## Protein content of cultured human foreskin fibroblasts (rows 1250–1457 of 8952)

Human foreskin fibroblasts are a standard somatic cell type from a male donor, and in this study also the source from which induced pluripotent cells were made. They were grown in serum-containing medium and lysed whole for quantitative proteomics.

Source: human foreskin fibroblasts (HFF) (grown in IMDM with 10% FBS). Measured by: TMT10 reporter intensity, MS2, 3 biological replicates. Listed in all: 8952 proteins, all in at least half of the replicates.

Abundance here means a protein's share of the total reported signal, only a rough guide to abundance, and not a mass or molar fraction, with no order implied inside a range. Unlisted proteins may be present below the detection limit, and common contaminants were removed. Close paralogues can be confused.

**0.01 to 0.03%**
* ABR – Active breakpoint cluster region-related protein
* ACADM – Medium-chain specific acyl-CoA dehydrogenase, mitochondrial
* ACAT2 – Acetyl-CoA acetyltransferase, cytosolic
* ADAMTS1 – A disintegrin and metalloproteinase with thrombospondin motifs 1
* ADD1 – Alpha-adducin
* ADNP – Activity-dependent neuroprotector homeobox protein
* ADSL – Adenylosuccinate lyase
* AIDA – Axin interactor, dorsalization-associated protein
* AK3 – GTP:AMP phosphotransferase AK3, mitochondrial
* ALDH1B1 – Aldehyde dehydrogenase X, mitochondrial
* ANO10 – Anoctamin-10
* AP1G1 – AP-1 complex subunit gamma-1
* ASS1 – Argininosuccinate synthase
* ATM – Serine-protein kinase ATM
* ATP2B1 – Plasma membrane calcium-transporting ATPase 1
* ATP6V1C1 – V-type proton ATPase subunit C 1
* ATXN10 – Ataxin-10
* BCAR1 – Breast cancer anti-estrogen resistance protein 1
* BCAT1 – Branched-chain-amino-acid aminotransferase, cytosolic
* BMS1 – Ribosome biogenesis protein BMS1 homolog
* BPNT1 – 3'(2'),5'-bisphosphate nucleotidase 1
* BSG – Basigin
* CAP2 – Adenylyl cyclase-associated protein 2
* CCDC6 – Coiled-coil domain-containing protein 6
* CD248 – Endosialin
* CDH11 – Cadherin-11
* CDH2 – Cadherin-2
* CDV3 – Protein CDV3 homolog
* CHD7 – Chromodomain-helicase-DNA-binding protein 7
* CIP2A – Protein CIP2A
* COPG2 – Coatomer subunit gamma-2
* CSK – Tyrosine-protein kinase CSK
* DHX30 – ATP-dependent RNA helicase DHX30
* DIDO1 – Death-inducer obliterator 1
* DIS3 – Exosome complex exonuclease RRP44
* DIS3L2 – DIS3-like exonuclease 2
* DNAJA2 – DnaJ homolog subfamily A member 2
* DNAJB11 – DnaJ homolog subfamily B member 11
* DNAJC3 – DnaJ homolog subfamily C member 3
* DOCK1 – Dedicator of cytokinesis 1
* DPP9 – Dipeptidyl peptidase 9
* DRG2 – Developmentally-regulated GTP-binding protein 2
* EBNA1BP2 – Probable rRNA-processing protein EBP2
* EHD4 – EH domain-containing protein 4
* EIF2B3 – Translation initiation factor eIF2B subunit gamma
* EML2 – Echinoderm microtubule-associated protein-like 2
* EPS15L1 – Epidermal growth factor receptor substrate 15-like 1
* EXOC1 – Exocyst complex component 1
* EXOC3 – Exocyst complex component 3
* FEN1 – Flap endonuclease 1
* FGF2 – Fibroblast growth factor 2
* FHOD1 – FH1/FH2 domain-containing protein 1
* FILIP1L – Filamin A-interacting protein 1-like
* FKBP3 – Peptidyl-prolyl cis-trans isomerase FKBP3
* FKBP5 – Peptidyl-prolyl cis-trans isomerase FKBP5
* FLOT2 – Flotillin-2
* FNDC3A – Fibronectin type-III domain-containing protein 3A
* FTO – Alpha-ketoglutarate-dependent dioxygenase FTO
* FTSJ3 – pre-rRNA 2'-O-ribose RNA methyltransferase FTSJ3
* GAK – Cyclin-G-associated kinase
* GATAD2A – Transcriptional repressor p66-alpha
* GBP1 – Guanylate-binding protein 1
* GIT1 – ARF GTPase-activating protein GIT1
* GNAS – Guanine nucleotide-binding protein G(s) subunit alpha isoforms short
* GNL2 – Nucleolar GTP-binding protein 2
* GNL3 – Guanine nucleotide-binding protein-like 3
* GOLIM4 – Golgi integral membrane protein 4
* GPC1 – Glypican-1
* GPC4 – Glypican-4
* GRPEL1 – GrpE protein homolog 1, mitochondrial
* GSR – Glutathione reductase, mitochondrial
* GSTK1 – Glutathione S-transferase kappa 1
* GYS1 – Glycogen [starch] synthase, muscle
* HGS – Hepatocyte growth factor-regulated tyrosine kinase substrate
* HMGN3 – High mobility group nucleosome-binding domain-containing protein 3
* HOOK3 – Protein Hook homolog 3
* HSDL2 – Hydroxysteroid dehydrogenase-like protein 2
* HTATSF1 – 17S U2 SnRNP complex component HTATSF1
* INPPL1 – Phosphatidylinositol 3,4,5-trisphosphate 5-phosphatase 2
* ITGB5 – Integrin beta-5
* JUP – Junction plakoglobin
* KANK2 – KN motif and ankyrin repeat domain-containing protein 2
* KIF23 – Kinesin-like protein KIF23
* KPNA4 – Importin subunit alpha-3
* LOXL2 – Lysyl oxidase homolog 2
* LRRC15 – Leucine-rich repeat-containing protein 15
* LTBP1 – Latent-transforming growth factor beta-binding protein 1
* LUC7L2 – Putative RNA-binding protein Luc7-like 2
* MACROH2A1 – Core histone macro-H2A.1
* MAD1L1 – Mitotic spindle assembly checkpoint protein MAD1
* MAGI1 – Membrane-associated guanylate kinase, WW and PDZ domain-containing protein 1
* MDC1 – Mediator of DNA damage checkpoint protein 1
* MMP2 – 72 kDa type IV collagenase
* MTR – Methionine synthase
* NAA10 – N-alpha-acetyltransferase 10
* NCAPG – Condensin complex subunit 3
* NCLN – BOS complex subunit NCLN
* NCOR2 – Nuclear receptor corepressor 2
* NEK9 – Serine/threonine-protein kinase Nek9
* NID1 – Nidogen-1
* NMT1 – Glycylpeptide N-tetradecanoyltransferase 1
* NOC2L – Nucleolar complex protein 2 homolog
* NOL6 – Nucleolar protein 6
* NSD2 – Histone-lysine N-methyltransferase NSD2
* NSFL1C – NSFL1 cofactor p47
* NUP155 – Nuclear pore complex protein Nup155
* NUP50 – Nuclear pore complex protein Nup50
* OAT – Ornithine aminotransferase, mitochondrial
* P3H3 – Prolyl 3-hydroxylase 3
* PACS1 – Phosphofurin acidic cluster sorting protein 1
* PAPSS1 – Bifunctional 3'-phosphoadenosine 5'-phosphosulfate synthase 1
* PARP4 – Protein mono-ADP-ribosyltransferase PARP4
* PBK – Lymphokine-activated killer T-cell-originated protein kinase
* PBRM1 – Protein polybromo-1
* PCBP2 – Poly(rC) binding protein 2
* PCK2 – Phosphoenolpyruvate carboxykinase [GTP], mitochondrial
* PES1 – Pescadillo homolog
* PFDN2 – Prefoldin subunit 2
* PGRMC1 – Membrane-associated progesterone receptor component 1
* PHB1 – Prohibitin 1
* PHF3 – PHD finger protein 3
* PIK3C3 – Phosphatidylinositol 3-kinase catalytic subunit type 3
* PITPNB – Phosphatidylinositol transfer protein beta isoform
* PLRG1 – Pleiotropic regulator 1
* PNP – Purine nucleoside phosphorylase
* POLD1 – DNA polymerase delta catalytic subunit
* POLR1A – DNA-directed RNA polymerase I subunit RPA1
* PPFIA1 – PTPRF interacting protein alpha 1
* PPP2R2A – Serine/threonine-protein phosphatase 2A 55 kDa regulatory subunit B alpha isoform
* PPP2R5D – Serine/threonine-protein phosphatase 2A 56 kDa regulatory subunit delta isoform
* PRDX5 – Peroxiredoxin-5, mitochondrial
* PRKG1 – cGMP-dependent protein kinase 1
* PRP4K – Serine/threonine-protein kinase PRP4 homolog
* PRPF31 – U4/U6 small nuclear ribonucleoprotein Prp31
* PSMC4 – 26S proteasome regulatory subunit 6B
* PSMD4 – 26S proteasome non-ATPase regulatory subunit 4
* PTGES2 – Prostaglandin E synthase 2
* PTPN12 – Tyrosine-protein phosphatase non-receptor type 12
* RALA – Ras-related protein Ral-A
* RAP1B/RAP1BL – Ras-related protein Rap-1b
* RASA1 – Ras GTPase-activating protein 1
* RBM39 – RNA-binding protein 39
* REXO2 – Oligoribonuclease, mitochondrial
* RNF20 – E3 ubiquitin-protein ligase BRE1A
* RPL28 – Large ribosomal subunit protein eL28
* RPL29 – Large ribosomal subunit protein eL29
* RPS13 – Small ribosomal subunit protein uS15
* RPS15 – Small ribosomal subunit protein uS19
* RPS24 – Small ribosomal subunit protein eS24
* RPS4Y1 – Small ribosomal subunit protein eS4, Y isoform 1
* RRAGC – Ras-related GTP-binding protein C
* RRAS – Ras-related protein R-Ras
* S100A10 – Protein S100-A10
* SAE1 – SUMO-activating enzyme subunit 1
* SAMM50 – Sorting and assembly machinery component 50 homolog
* SAR1A – Small COPII coat GTPase SAR1A
* SCFD1 – Sec1 family domain-containing protein 1
* SDF4 – 45 kDa calcium-binding protein
* SEC16A – Protein transport protein Sec16A
* SEC61A1 – Protein transport protein Sec61 subunit alpha isoform 1
* SERPINB9 – Serpin B9
* SETD3 – Actin-histidine N-methyltransferase
* SH2D4A – SH2 domain-containing protein 4A
* SH3BGRL3 – SH3 domain-binding glutamic acid-rich-like protein 3
* SH3BP4 – SH3 domain-binding protein 4
* SIPA1L1 – Signal-induced proliferation-associated 1-like protein 1
* SLAIN2 – SLAIN motif-containing protein 2
* SLC25A13 – Electrogenic aspartate/glutamate antiporter SLC25A13, mitochondrial
* SMC5 – Structural maintenance of chromosomes protein 5
* SMG1 – Serine/threonine-protein kinase SMG1
* SMS – Spermine synthase
* SNRPA – U1 small nuclear ribonucleoprotein A
* SNX9 – Sorting nexin-9
* SRI – Sorcin
* SRP14 – Signal recognition particle 14 kDa protein
* SRSF3 – Serine/arginine-rich splicing factor 3
* STAT3 – Signal transducer and activator of transcription 3
* STAT5B/STAT5A – Signal transducer and activator of transcription 5B
* STMN1 – Stathmin
* STUB1 – E3 ubiquitin-protein ligase CHIP
* STXBP1 – Syntaxin-binding protein 1
* STXBP3 – Syntaxin-binding protein 3
* SUGP2 – SURP and G-patch domain-containing protein 2
* TBL1XR1 – F-box-like/WD repeat-containing protein TBL1XR1
* TBL2 – Transducin beta-like protein 2
* TBL3 – Transducin beta-like protein 3
* TIAL1 – Nucleolysin TIAR
* TIMM44 – Mitochondrial import inner membrane translocase subunit TIM44
* TIMP3 – Metalloproteinase inhibitor 3
* TM9SF3 – Transmembrane 9 superfamily member 3
* TMEM43 – Transmembrane protein 43
* TP53I3 – Quinone oxidoreductase PIG3
* TPX2 – Targeting protein for Xklp2
* TRA2B – Transformer-2 protein homolog beta
* TUBB3 – Tubulin beta-3 chain
* TUBGCP2 – Gamma-tubulin complex component 2
* TXNL1 – Thioredoxin-like protein 1
* U2SURP – U2 snRNP-associated SURP motif-containing protein
* UBE2O – (E3-independent) E2 ubiquitin-conjugating enzyme
* UBE3A – Ubiquitin-protein ligase E3A
* UBE4B – Ubiquitin conjugation factor E4 B
* UFD1 – Ubiquitin recognition factor in ER-associated degradation protein 1
* UTP15 – U3 small nucleolar RNA-associated protein 15 homolog
* VCAN – Versican core protein
* VPS33B – Vacuolar protein sorting-associated protein 33B
* WDR3 – WD repeat-containing protein 3
* YME1L1 – ATP-dependent zinc metalloprotease YME1L1
* ZC3H15 – Zinc finger CCCH domain-containing protein 15